tpd54 – Tumor protein D54 like protein, Salmo salar

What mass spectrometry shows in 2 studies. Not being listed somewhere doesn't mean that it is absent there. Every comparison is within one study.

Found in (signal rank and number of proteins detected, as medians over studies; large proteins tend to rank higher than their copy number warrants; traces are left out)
* telencephalon: #1100 of 9700 (1 study)
* skin mucus: #340 of 860 (1 study)
* cerebellum: #1200 of 9300 (1 study)
* optic tectum: #1300 of 9400 (1 study)
* pituitary gland: #1500 of 9400 (1 study)
* medulla oblongata: #1900 of 9100 (1 study)